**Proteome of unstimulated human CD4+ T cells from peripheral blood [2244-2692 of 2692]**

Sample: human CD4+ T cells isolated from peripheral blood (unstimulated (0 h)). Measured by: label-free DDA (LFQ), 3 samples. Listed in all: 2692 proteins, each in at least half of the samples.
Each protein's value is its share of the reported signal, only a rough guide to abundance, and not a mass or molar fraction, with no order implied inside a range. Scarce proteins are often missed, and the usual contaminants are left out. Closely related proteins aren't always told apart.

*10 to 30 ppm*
gene	accession	protein_name
ARIH1	Q9Y4X5	E3 ubiquitin-protein ligase ARIH1
ATE1	O95260	Arginyl-tRNA--protein transferase 1
BABAM1	Q9NWV8	BRISC and BRCA1-A complex member 1
CCDC6	Q16204	Coiled-coil domain-containing protein 6
CHCHD4	Q8N4Q1	Mitochondrial intermembrane space import and assembly protein 40
DNAH1	Q9P2D7	Dynein axonemal heavy chain 1
EIF4E	P06730	Eukaryotic translation initiation factor 4E
EXOSC7	Q15024	Exosome complex component RRP42
GIT2	Q14161	ARF GTPase-activating protein GIT2
GMDS	O60547	GDP-mannose 4,6 dehydratase
GPRIN3	Q6ZVF9	G protein-regulated inducer of neurite outgrowth 3
GZMA	P12544	Granzyme A
HDGFL3	Q9Y3E1	Hepatoma-derived growth factor-related protein 3
ILKAP	Q9H0C8	Integrin-linked kinase-associated serine/threonine phosphatase 2C
KIF11	P52732	Kinesin-like protein KIF11
LBH	Q53QV2	Protein LBH
MAGED2	Q9UNF1	Melanoma-associated antigen D2
MAP2K4	P45985	Dual specificity mitogen-activated protein kinase kinase 4
MRPS22	P82650	Small ribosomal subunit protein mS22
NCLN	Q969V3	BOS complex subunit NCLN
NGDN	Q8NEJ9	Neuroguidin
NR2C2	P49116	Nuclear receptor subfamily 2 group C member 2
NUDT1	P36639	Oxidized purine nucleoside triphosphate hydrolase
PCIF1	Q9H4Z3	mRNA (2'-O-methyladenosine-N(6)-)-methyltransferase
PEA15	Q15121	Astrocytic phosphoprotein PEA-15
PNO1	Q9NRX1	RNA-binding protein PNO1
PPAN	Q9NQ55	Suppressor of SWI4 1 homolog
PPP1R12C	Q9BZL4	Protein phosphatase 1 regulatory subunit 12C
PPP4R2	Q9NY27	Serine/threonine-protein phosphatase 4 regulatory subunit 2
PPP6R3	Q5H9R7	Serine/threonine-protein phosphatase 6 regulatory subunit 3
PRCP	P42785	Lysosomal Pro-X carboxypeptidase
PRKCD	Q05655	Protein kinase C delta type
PTRH2	Q9Y3E5	Peptidyl-tRNA hydrolase 2, mitochondrial
RAB4B/RAB4A	P61018	Ras-related protein Rab-4B
RALB	P11234	Ras-related protein Ral-B
RFC3	P40938	Replication factor C subunit 3
RPRD2	Q5VT52	Regulation of nuclear pre-mRNA domain-containing protein 2
RRP1	P56182	Ribosomal RNA processing protein 1 homolog A
RUFY1	Q96T51	RUN and FYVE domain-containing protein 1
SNAPIN	O95295	SNARE-associated protein Snapin
SPOUT1	Q5T280	28S rRNA (uridine-N(3))-methyltransferase
STOM	P27105	Stomatin
TBC1D10B	Q4KMP7	TBC1 domain family member 10B
TNIK	Q9UKE5	TRAF2 and NCK-interacting protein kinase
UBE3A	Q05086	Ubiquitin-protein ligase E3A

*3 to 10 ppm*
gene	accession	protein_name
AARSD1	Q9BTE6	Alanyl-tRNA editing protein Aarsd1
AASDHPPT	Q9NRN7	L-aminoadipate-semialdehyde dehydrogenase-phosphopantetheinyl transferase
ACOT7	O00154	Cytosolic acyl coenzyme A thioester hydrolase
ACSL3	O95573	Fatty acid CoA ligase Acsl3
ADAM10	O14672	Disintegrin and metalloproteinase domain-containing protein 10
ADI1	Q9BV57	Acireductone dioxygenase
AGAP2	Q99490	Arf-GAP with GTPase, ANK repeat and PH domain-containing protein 2
AGPS	O00116	Alkyldihydroxyacetonephosphate synthase, peroxisomal
AKAP8L	Q9ULX6	A-kinase anchor protein 8-like
ALDH5A1	P51649	Succinate-semialdehyde dehydrogenase, mitochondrial
ALKBH5	Q6P6C2	RNA demethylase ALKBH5
ANK3	Q12955	Ankyrin-3
ANKFY1	Q9P2R3	Rabankyrin-5
AP1S2	P56377	AP-1 complex subunit sigma-2
AP3M1	Q9Y2T2	AP-3 complex subunit mu-1
AP3S1	Q92572	AP-3 complex subunit sigma-1
APOBEC3F	Q8IUX4	DNA dC->dU-editing enzyme APOBEC-3F
APOBR	Q0VD83	Apolipoprotein B receptor
ARAF/RAF1/BRAF	P10398	Serine/threonine-protein kinase A-Raf
ARHGEF7	Q14155	Rho guanine nucleotide exchange factor 7
ARIH2	O95376	E3 ubiquitin-protein ligase ARIH2
ARL1	P40616	ADP-ribosylation factor-like protein 1
ARL2	P36404	ADP-ribosylation factor-like protein 2
ARPC1A	Q92747	Actin-related protein 2/3 complex subunit 1A
ARSA	P15289	Arylsulfatase A
ASMTL	O95671	Probable bifunctional dTTP/UTP pyrophosphatase/methyltransferase protein
ATXN2	Q99700	Ataxin-2
B3GAT3	O94766	Galactosylgalactosylxylosylprotein 3-beta-glucuronosyltransferase 3
BAG2	O95816	BAG family molecular chaperone regulator 2
BAG5	Q9UL15	BAG family molecular chaperone regulator 5
BCL10	O95999	B-cell lymphoma/leukemia 10
BCL2L13	Q9BXK5	Bcl-2-like protein 13
BCL9L	Q86UU0	B-cell CLL/lymphoma 9-like protein
BRI3BP	Q8WY22	BRI3-binding protein
BTAF1	O14981	TATA-binding protein-associated factor 172
BUD23	O43709	18S rRNA (guanine-N(7))-methyltransferase
BZW2	Q9Y6E2	eIF5-mimic protein 1
C16orf54	Q6UWD8	Transmembrane protein C16orf54
CARD8	Q9Y2G2	Caspase recruitment domain-containing protein 8
CASP2	P42575	Caspase-2
CASP6	P55212	Caspase-6
CASP8	Q14790	Caspase-8
CCDC25	Q86WR0	Coiled-coil domain-containing protein 25
CCDC86	Q9H6F5	Coiled-coil domain-containing protein 86
CCDC9	Q9Y3X0	Coiled-coil domain-containing protein 9
CD74	P04233	HLA class II histocompatibility antigen gamma chain
CDC73	Q6P1J9	Parafibromin
CDK12	Q9NYV4	Cyclin-dependent kinase 12
CEBPZ	Q03701	CCAAT/enhancer-binding protein zeta
CELF1	Q92879	CUGBP Elav-like family member 1
CENPC	Q03188	Centromere protein C
CEP41	Q9BYV8	Centrosomal protein of 41 kDa
CHAMP1	Q96JM3	Chromosome alignment-maintaining phosphoprotein 1
CKAP4	Q07065	Cytoskeleton-associated protein 4
CLPTM1	O96005	Putative lipid scramblase CLPTM1
CLYBL	Q8N0X4	Citramalyl-CoA lyase, mitochondrial
CNOT9	Q92600	CCR4-NOT transcription complex subunit 9
COA4	Q9NYJ1	Cytochrome c oxidase assembly factor 4 homolog, mitochondrial
CPSF2	Q9P2I0	Cleavage and polyadenylation specificity factor subunit 2
CREBBP	Q92793	CREB-binding protein
CRNKL1	Q9BZJ0	Crooked neck-like protein 1
CSTF3	Q12996	Cleavage stimulation factor subunit 3
CTDP1	Q9Y5B0	RNA polymerase II subunit A C-terminal domain phosphatase
CTPS1	P17812	CTP synthase 1
CUL2	Q13617	Cullin-2
CWC22	Q9HCG8	Pre-mRNA-splicing factor CWC22 homolog
CYLD	Q9NQC7	Ubiquitin carboxyl-terminal hydrolase CYLD
CYTIP	O60759	Cytohesin-interacting protein
DAP3	P51398	Small ribosomal subunit protein mS29
DBN1	Q16643	Drebrin
DBR1	Q9UK59	Lariat debranching enzyme
DCAF1	Q9Y4B6	DDB1- and CUL4-associated factor 1
DCAF13	Q9NV06	DDB1- and CUL4-associated factor 13
DCP1A	Q9NPI6	mRNA-decapping enzyme 1A
DDX20	Q9UHI6	Probable ATP-dependent RNA helicase DDX20
DDX56	Q9NY93	Probable ATP-dependent RNA helicase DDX56
DHX16	O60231	Pre-mRNA-splicing factor ATP-dependent RNA helicase DHX16
DHX38	Q92620	Pre-mRNA-splicing factor ATP-dependent RNA helicase PRP16
DNAJA3	Q96EY1	DnaJ homolog subfamily A member 3, mitochondrial
DNAJC17	Q9NVM6	DnaJ homolog subfamily C member 17
DPP9	Q86TI2	Dipeptidyl peptidase 9
DPYD	Q12882	Dihydropyrimidine dehydrogenase [NADP(+)]
DTX3L	Q8TDB6	E3 ubiquitin-protein ligase DTX3L
ECI2	O75521	Enoyl-CoA delta isomerase 2
EED	O75530	Polycomb protein EED
EFL1	Q7Z2Z2	Elongation factor-like GTPase 1
EHBP1L1	Q8N3D4	EH domain-binding protein 1-like protein 1
EIF2B1	Q14232	Translation initiation factor eIF2B subunit alpha
EIF2B5	Q13144	Translation initiation factor eIF2B subunit epsilon
ELP1	O95163	Elongator complex protein 1
ELP3	Q9H9T3	Elongator complex protein 3
EMC1	Q8N766	ER membrane protein complex subunit 1
EMC2	Q15006	ER membrane protein complex subunit 2
ENGASE	Q8NFI3	Cytosolic endo-beta-N-acetylglucosaminidase
EPS8L2	Q9H6S3	Epidermal growth factor receptor kinase substrate 8-like protein 2
ERLIN2/ERLIN1	O94905	Erlin-2
ERP44	Q9BS26	Endoplasmic reticulum resident protein 44
ETS1	P14921	Protein C-ets-1
EXOC4	Q96A65	Exocyst complex component 4
EXOSC9	Q06265	Exosome complex component RRP45
FAH	P16930	Fumarylacetoacetase
FBXO7	Q9Y3I1	F-box only protein 7
FNBP4	Q8N3X1	Formin-binding protein 4
FOXRED1	Q96CU9	FAD-dependent oxidoreductase domain-containing protein 1
FRYL	O94915	Protein furry homolog-like
FTO	Q9C0B1	Alpha-ketoglutarate-dependent dioxygenase FTO
GAK	O14976	Cyclin-G-associated kinase
GBE1	Q04446	1,4-alpha-glucan-branching enzyme
GBF1	Q92538	Golgi-specific brefeldin A-resistance guanine nucleotide exchange factor 1
GCLC	P48506	Glutamate--cysteine ligase catalytic subunit
GIGYF2	Q6Y7W6	GRB10-interacting GYF protein 2
GLB1	P16278	Beta-galactosidase
GNL2	Q13823	Nucleolar GTP-binding protein 2
GOLGB1	Q14789	Golgin subfamily B member 1
GOSR1	O95249	Golgi SNAP receptor complex member 1
GPD2	P43304	Glycerol-3-phosphate dehydrogenase, mitochondrial
GRIPAP1	Q4V328	GRIP1-associated protein 1
GSK3B	P49841	Glycogen synthase kinase-3 beta
GSN	P06396	Gelsolin
GZMM	P51124	Granzyme M
H1-1	Q02539	Histone H1.1
HEATR1	Q9H583	HEAT repeat-containing protein 1
HEXA	P06865	Beta-hexosaminidase subunit alpha
HGH1	Q9BTY7	Protein HGH1 homolog
HIF1AN	Q9NWT6	Hypoxia-inducible factor 1-alpha inhibitor
HLA-DRA	P01903	HLA class II histocompatibility antigen, DR alpha chain
HLA-DRB1	P01911	HLA class II histocompatibility antigen, DRB1 beta chain
HMGN5	P82970	High mobility group nucleosome-binding domain-containing protein 5
HPF1	Q9NWY4	Histone PARylation factor 1
HSD17B11	Q8NBQ5	Estradiol 17-beta-dehydrogenase 11
IDI1	Q13907	Isopentenyl-diphosphate Delta-isomerase 1
IFT25	Q9Y547	Intraflagellar transport protein 25 homolog
IGF2R	P11717	Cation-independent mannose-6-phosphate receptor
IKBKB	O14920	Inhibitor of nuclear factor kappa-B kinase subunit beta
INF2	Q27J81	Inverted formin-2
INPP4A	Q96PE3	Inositol polyphosphate-4-phosphatase type I A
INTS7	Q9NVH2	Integrator complex subunit 7
IPCEF1	Q8WWN9	Interactor protein for cytohesin exchange factors 1
IPO11	Q9UI26	Importin-11
ITPKB	P27987	Inositol-trisphosphate 3-kinase B
ITPR1	Q14643	Inositol 1,4,5-trisphosphate-gated calcium channel ITPR1
ITSN2	Q9NZM3	Intersectin-2
KAT7	O95251	Histone acetyltransferase KAT7
KPNA4	O00629	Importin subunit alpha-3
KRI1	Q8N9T8	Protein KRI1 homolog
LENG1	Q96BZ8	Leukocyte receptor cluster member 1
LEO1	Q8WVC0	RNA polymerase-associated protein LEO1
LGALS3	P17931	Galectin-3
LIG1	P18858	DNA ligase 1
LIMD1	Q9UGP4	LIM domain-containing protein 1
LRRC40	Q9H9A6	Leucine-rich repeat-containing protein 40
LSM14B	Q9BX40	Protein LSM14 homolog B
LUC7L	Q9NQ29	Putative RNA-binding protein Luc7-like 1
LUZP1	Q86V48	Leucine zipper protein 1
MAD1L1	Q9Y6D9	Mitotic spindle assembly checkpoint protein MAD1
MAGT1	Q9H0U3	Dolichyl-diphosphooligosaccharide--protein glycosyltransferase subunit MAGT1
MAK16	Q9BXY0	Protein MAK16 homolog
MAP2K6	P52564	Dual specificity mitogen-activated protein kinase kinase 6
MAPK13	O15264	Mitogen-activated protein kinase 13
MBD2	Q9UBB5	Methyl-CpG-binding domain protein 2
MCCC1	Q96RQ3	Methylcrotonoyl-CoA carboxylase subunit alpha, mitochondrial
MCRIP1	C9JLW8	Mapk-regulated corepressor-interacting protein 1
MDP1	Q86V88	Magnesium-dependent phosphatase 1
MED15	Q96RN5	Mediator of RNA polymerase II transcription subunit 15
MEMO1	Q9Y316	Protein MEMO1
MEPCE	Q7L2J0	7SK snRNA methylphosphate capping enzyme
METTL16	Q86W50	RNA N(6)-adenosine-methyltransferase METTL16
MIA2	Q96PC5	Melanoma inhibitory activity protein 2
MINK1	Q8N4C8	Misshapen-like kinase 1
MMS19	Q96T76	MMS19 nucleotide excision repair protein homolog
MMTAG2	Q9BU76	Multiple myeloma tumor-associated protein 2
MOB4	Q9Y3A3	MOB-like protein phocein
MORC3	Q14149	MORC family CW-type zinc finger protein 3
MPG	P29372	DNA-3-methyladenine glycosylase
MRPL2	Q5T653	Large ribosomal subunit protein uL2m
MRPL37	Q9BZE1	Large ribosomal subunit protein mL37
MRPL39	Q9NYK5	Large ribosomal subunit protein mL39
MRPL4	Q9BYD3	Large ribosomal subunit protein uL4m
MRPL46	Q9H2W6	Large ribosomal subunit protein mL46
MRPS14	O60783	Small ribosomal subunit protein uS14m
MRPS27	Q92552	Small ribosomal subunit protein mS27
MRPS7	Q9Y2R9	Small ribosomal subunit protein uS7m
MT-ND4	P03905	NADH-ubiquinone oxidoreductase chain 4
MTX1	Q13505	Metaxin-1
MYCBP2	O75592	E3 ubiquitin-protein ligase MYCBP2
NAPRT	Q6XQN6	Nicotinate phosphoribosyltransferase
NCK2	O43639	Cytoplasmic protein NCK2
NDC1	Q9BTX1	Nucleoporin NDC1
NDEL1/NDE1	Q9GZM8	Nuclear distribution protein nudE-like 1
NDRG2	Q9UN36	Protein NDRG2
NDRG3	Q9UGV2	Protein NDRG3
NDUFA11	Q86Y39	NADH dehydrogenase [ubiquinone] 1 alpha subcomplex subunit 11
NDUFB5	O43674	NADH dehydrogenase [ubiquinone] 1 beta subcomplex subunit 5, mitochondrial
NEMF	O60524	Ribosome quality control complex subunit NEMF
NENF	Q9UMX5	Neudesin
NFYB	P25208	Nuclear transcription factor Y subunit beta
NGLY1	Q96IV0	Peptide-N(4)-(N-acetyl-beta-glucosaminyl)asparagine amidase
NIP7	Q9Y221	60S ribosome subunit biogenesis protein NIP7 homolog
NKAP/NKAPL	Q8N5F7	NF-kappa-B-activating protein
NLE1	Q9NVX2	Notchless protein homolog 1
NOC3L	Q8WTT2	Nucleolar complex protein 3 homolog
NOC4L	Q9BVI4	Nucleolar complex protein 4 homolog
NOL7	Q9UMY1	U3 small nucleolar RNA-associated protein NOL7
NOMO1/NOMO3/NOMO2	Q15155	BOS complex subunit NOMO1
NOP10	Q9NPE3	H/ACA ribonucleoprotein complex subunit 3
NPM3	O75607	Nucleoplasmin-3
NR3C1	P04150	Glucocorticoid receptor
NSD3	Q9BZ95	Histone-lysine N-methyltransferase NSD3
NT5C	Q8TCD5	5'(3')-deoxyribonucleotidase, cytosolic type
NT5C2	P49902	Cytosolic purine 5'-nucleotidase
NUP43	Q8NFH3	Nucleoporin Nup43
NUP85	Q9BW27	Nuclear pore complex protein Nup85
OGA	O60502	Protein O-GlcNAcase
OTUD4	Q01804	OTU domain-containing protein 4
OXSM	Q9NWU1	3-oxoacyl-[acyl-carrier-protein] synthase, mitochondrial
PAM16	Q9Y3D7	Mitochondrial import inner membrane translocase subunit TIM16
PANK2	Q9BZ23	Pantothenate kinase 2, mitochondrial
PARN	O95453	Poly(A)-specific ribonuclease PARN
PDK3	Q15120	[Pyruvate dehydrogenase (acetyl-transferring)] kinase isozyme 3, mitochondrial
PDP1	Q9P0J1	[Pyruvate dehydrogenase [acetyl-transferring]]-phosphatase 1, mitochondrial
PGAP1	Q75T13	GPI inositol-deacylase
PGRMC1	O00264	Membrane-associated progesterone receptor component 1
PHC3	Q8NDX5	Polyhomeotic-like protein 3
PHF23	Q9BUL5	PHD finger protein 23
PIH1D1	Q9NWS0	PIH1 domain-containing protein 1
PIK3CB	P42338	Phosphatidylinositol 4,5-bisphosphate 3-kinase catalytic subunit beta isoform
PINX1	Q96BK5	PIN2/TERF1-interacting telomerase inhibitor 1
PLCB2	Q00722	1-phosphatidylinositol 4,5-bisphosphate phosphodiesterase beta-2
PLEKHF1	Q96S99	Pleckstrin homology domain-containing family F member 1
POGZ	Q7Z3K3	Pogo transposable element with ZNF domain
POLR1A	O95602	DNA-directed RNA polymerase I subunit RPA1
POLR2G	P62487	DNA-directed RNA polymerase II subunit RPB7
POR	P16435	NADPH--cytochrome P450 reductase
PPIF	P30405	Peptidyl-prolyl cis-trans isomerase F, mitochondrial
PPIL2	Q13356	RING-type E3 ubiquitin-protein ligase PPIL2
PPP3CC	P48454	Serine/threonine-protein phosphatase 2B catalytic subunit gamma isoform
PPP3R1	P63098	Calcineurin subunit B type 1
PRCC	Q92733	Proline-rich protein PRCC
PREX1	Q8TCU6	Phosphatidylinositol 3,4,5-trisphosphate-dependent Rac exchanger 1 protein
PRKAG1	P54619	5'-AMP-activated protein kinase subunit gamma-1
PRPSAP1	Q14558	Phosphoribosyl pyrophosphate synthase-associated protein 1
PSMB6	P28072	Proteasome subunit beta type-6
PTDSS1	P48651	Phosphatidylserine synthase 1
PTPN23	Q9H3S7	Tyrosine-protein phosphatase non-receptor type 23
PTPRJ	Q12913	Receptor-type tyrosine-protein phosphatase eta
PURB	Q96QR8	Transcriptional regulator protein Pur-beta
PWP1	Q13610	Periodic tryptophan protein 1 homolog
QNG1	Q5T6V5	Queuosine 5'-phosphate N-glycosylase/hydrolase
QRICH1	Q2TAL8	Transcriptional regulator QRICH1
RAB18	Q9NP72	Ras-related protein Rab-18
RAB35	Q15286	Ras-related protein Rab-35
RABGAP1	Q9Y3P9	Rab GTPase-activating protein 1
RBM27	Q9P2N5	RNA-binding protein 27
RBM28	Q9NW13	RNA-binding protein 28
RBM34	P42696	RNA-binding protein 34
RBX1	P62877	E3 ubiquitin-protein ligase RBX1
RCL1	Q9Y2P8	RNA 3'-terminal phosphate cyclase-like protein
RDH13	Q8NBN7	Retinol dehydrogenase 13
RDH14	Q9HBH5	Retinol dehydrogenase 14
REXO2	Q9Y3B8	Oligoribonuclease, mitochondrial
RFC1	P35251	Replication factor C subunit 1
RFC2	P35250	Replication factor C subunit 2
RFC4	P35249	Replication factor C subunit 4
RFC5	P40937	Replication factor C subunit 5
RING1	Q06587	E3 ubiquitin-protein ligase RING1
RIOX1	Q9H6W3	Ribosomal oxygenase 1
RIOX2	Q8IUF8	Ribosomal oxygenase 2
RNF20	Q5VTR2	E3 ubiquitin-protein ligase BRE1A
RNF214	Q8ND24	RING finger protein 214
RNF40	O75150	E3 ubiquitin-protein ligase BRE1B
RPAP3	Q9H6T3	RNA polymerase II-associated protein 3
RPF2	Q9H7B2	Ribosome production factor 2 homolog
RPS6KA4	O75676	Ribosomal protein S6 kinase alpha-4
RRAGC/RRAGD	Q9HB90	Ras-related GTP-binding protein C
RRAS2	P62070	Ras-related protein R-Ras2
RRP15	Q9Y3B9	RRP15-like protein
RSRC2	Q7L4I2	Arginine/serine-rich coiled-coil protein 2
RUNX1	Q01196	Runt-related transcription factor 1
S100P	P25815	Protein S100-P
SAMSN1	Q9NSI8	SAM domain-containing protein SAMSN-1
SBNO1	A3KN83	Protein strawberry notch homolog 1
SCAF1	Q9H7N4	Splicing factor, arginine/serine-rich 19
SCAF11	Q99590	Protein SCAF11
SDF2L1	Q9HCN8	Stromal cell-derived factor 2-like protein 1
SDHC	Q99643	Succinate dehydrogenase cytochrome b560 subunit, mitochondrial
SEC63	Q9UGP8	Translocation protein SEC63 homolog
SERPINB8	P50452	Serpin B8
SETD1A	O15047	Histone-lysine N-methyltransferase SETD1A
SH2D2A	Q9NP31	SH2 domain-containing protein 2A
SH2D3C	Q8N5H7	SH2 domain-containing protein 3C
SH3GL1	Q99961	Endophilin-A2
SHC1	P29353	SHC-transforming protein 1
SIRT5	Q9NXA8	NAD-dependent protein deacylase sirtuin-5, mitochondrial
SKIC3	Q6PGP7	Superkiller complex protein 3
SLC2A3/SLC2A14	P11169	Solute carrier family 2, facilitated glucose transporter member 3
SLC35E1	Q96K37	Solute carrier family 35 member E1
SLC44A2	Q8IWA5	Choline transporter-like protein 2
SLK	Q9H2G2	STE20-like serine/threonine-protein kinase
SMARCC1	Q92922	SWI/SNF complex subunit SMARCC1
SMARCD1	Q96GM5	SWI/SNF-related matrix-associated actin-dependent regulator of chromatin subfamily D member 1
SNX17	Q15036	Sorting nexin-17
SNX18	Q96RF0	Sorting nexin-18
SNX5	Q9Y5X3	Sorting nexin-5
SOAT1	P35610	Sterol O-acyltransferase 1
SPEN	Q96T58	Msx2-interacting protein
SPRYD4	Q8WW59	SPRY domain-containing protein 4
SREK1	Q8WXA9	Splicing regulatory glutamine/lysine-rich protein 1
SRPK2	P78362	SRSF protein kinase 2
SSNA1	O43805	Microtubule nucleation factor SSNA1
STAG2	Q8N3U4	Cohesin subunit SA-2
STAT4	Q14765	Signal transducer and activator of transcription 4
STUB1	Q9UNE7	E3 ubiquitin-protein ligase CHIP
STX8	Q9UNK0	Syntaxin-8
SVIP	Q8NHG7	Small VCP/p97-interacting protein
SYNGR2	O43760	Synaptogyrin-2
SYNRG	Q9UMZ2	Synergin gamma
TAB1	Q15750	TGF-beta-activated kinase 1 and MAP3K7-binding protein 1
TBCD	Q9BTW9	Tubulin-specific chaperone D
TBL2	Q9Y4P3	Transducin beta-like protein 2
TEX264	Q9Y6I9	Testis-expressed protein 264
TFIP11	Q9UBB9	Tuftelin-interacting protein 11
THEM4	Q5T1C6	Acyl-coenzyme A thioesterase THEM4
THEMIS2	Q5TEJ8	Protein THEMIS2
THUMPD3	Q9BV44	tRNA (guanine(6)-N(2))-methyltransferase THUMP3
TIA1	P31483	Cytotoxic granule associated RNA binding protein TIA1
TIMMDC1	Q9NPL8	Complex I assembly factor TIMMDC1, mitochondrial
TLE3	Q04726	Transducin-like enhancer protein 3
TMEM33	P57088	Transmembrane protein 33
TNPO2	O14787	Transportin-2
TNPO3	Q9Y5L0	Transportin-3
TOE1	Q96GM8	Target of EGR1 protein 1
TOM1	O60784	Target of Myb1 membrane trafficking protein
TRAF1	Q13077	TNF receptor-associated factor 1
TRAM1	Q15629	Translocating chain-associated membrane protein 1
TRMT1	Q9NXH9	tRNA (guanine(26)-N(2))-dimethyltransferase
TRPV2	Q9Y5S1	Transient receptor potential cation channel subfamily V member 2
TSFM	P43897	Elongation factor Ts, mitochondrial
TSG101	Q99816	Tumor susceptibility gene 101 protein
TSR1	Q2NL82	Pre-rRNA-processing protein TSR1 homolog
TUBB4A	P04350	Tubulin beta-4A chain
TUBGCP3	Q96CW5	Gamma-tubulin complex component 3
TXN2	Q99757	Thioredoxin, mitochondrial
TXNDC12	O95881	Thioredoxin domain-containing protein 12
UBA7	P41226	Ubiquitin-like modifier-activating enzyme 7
UBAP2	Q5T6F2	Ubiquitin-associated protein 2
UBE2G1	P62253	Ubiquitin-conjugating enzyme E2 G1
UBR7	Q8N806	Putative E3 ubiquitin-protein ligase UBR7
UCK2/UCK1	Q9BZX2	Uridine-cytidine kinase 2
UHRF1	Q96T88	E3 ubiquitin-protein ligase UHRF1
UNG	P13051	Uracil-DNA glycosylase
UPF2	Q9HAU5	Regulator of nonsense transcripts 2
USP8	P40818	Ubiquitin carboxyl-terminal hydrolase 8
UTP20	O75691	Small subunit processome component 20 homolog
UTP3	Q9NQZ2	Something about silencing protein 10
UTP6	Q9NYH9	U3 small nucleolar RNA-associated protein 6 homolog
VPS37B	Q9H9H4	Vacuolar protein sorting-associated protein 37B
VPS51	Q9UID3	Vacuolar protein sorting-associated protein 51 homolog
WASH6P/WASH3P/WASH2P	Q9NQA3	WAS protein family homolog 6
WASHC2A/WASHC2C	Q641Q2	WASH complex subunit 2A
WDR74	Q6RFH5	WD repeat-containing protein 74
WDR81	Q562E7	WD repeat-containing protein 81
XPO4	Q9C0E2	Exportin-4
YRDC	Q86U90	Threonylcarbamoyl-AMP synthase
ZC3H13	Q5T200	Zinc finger CCCH domain-containing protein 13
ZC3H14	Q6PJT7	Zinc finger CCCH domain-containing protein 14
ZFC3H1	O60293	Zinc finger C3H1 domain-containing protein
ZGPAT	Q8N5A5	Zinc finger CCCH-type with G patch domain-containing protein
ZNF326	Q5BKZ1	DBIRD complex subunit ZNF326
ZNF622	Q969S3	Cytoplasmic 60S subunit biogenesis factor ZNF622
ZPR1	O75312	Zinc finger protein ZPR1

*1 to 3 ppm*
gene	protein_id	description
APOBEC3C	Q9NRW3	DNA dC->dU-editing enzyme APOBEC-3C
ARK2N	Q96B23	Protein ARK2N
BAZ1A	Q9NRL2	Bromodomain adjacent to zinc finger domain protein 1A
CD82	P27701	CD82 antigen
CIZ1	Q9ULV3	Cip1-interacting zinc finger protein
CTDSPL2	Q05D32	CTD small phosphatase-like protein 2
DNAJC21	Q5F1R6	DnaJ homolog subfamily C member 21
EIF4E2	O60573	Eukaryotic translation initiation factor 4E type 2
GBP4	Q96PP9	Guanylate-binding protein 4
INTS5	Q6P9B9	Integrator complex subunit 5
ITPR3	Q14573	Inositol 1,4,5-trisphosphate-gated calcium channel ITPR3
LAMTOR2	Q9Y2Q5	Ragulator complex protein LAMTOR2
LPP	Q93052	Lipoma-preferred partner
MARCKS	P29966	Myristoylated alanine-rich C-kinase substrate
MASTL	Q96GX5	Serine/threonine-protein kinase greatwall
MGA	Q8IWI9	MAX gene-associated protein
MRPL14	Q6P1L8	Large ribosomal subunit protein uL14m
MRPL45	Q9BRJ2	Large ribosomal subunit protein mL45
MRPS28	Q9Y2Q9	Small ribosomal subunit protein bS1m
MX1	P20591	Interferon-induced GTP-binding protein Mx1
PCCA	P05165	Propionyl-CoA carboxylase alpha chain, mitochondrial
PFKFB3	Q16875	6-phosphofructo-2-kinase/fructose-2,6-bisphosphatase 3
POLD1	P28340	DNA polymerase delta catalytic subunit
PRAG1	Q86YV5	Inactive tyrosine-protein kinase PRAG1
PRKAR1B	P31321	cAMP-dependent protein kinase type I-beta regulatory subunit
RANBP9	Q96S59	Ran-binding protein 9
SFSWAP	Q12872	Splicing factor, suppressor of white-apricot homolog
SLC16A3	O15427	Monocarboxylate transporter 4
SNIP1	Q8TAD8	Smad nuclear-interacting protein 1
STRIP1	Q5VSL9	Striatin-interacting protein 1
TECPR1	Q7Z6L1	Tectonin beta-propeller repeat-containing protein 1
TRIM56	Q9BRZ2	E3 ubiquitin-protein ligase TRIM56
YAF2	Q8IY57	YY1-associated factor 2
YPEL5	P62699	Protein yippee-like 5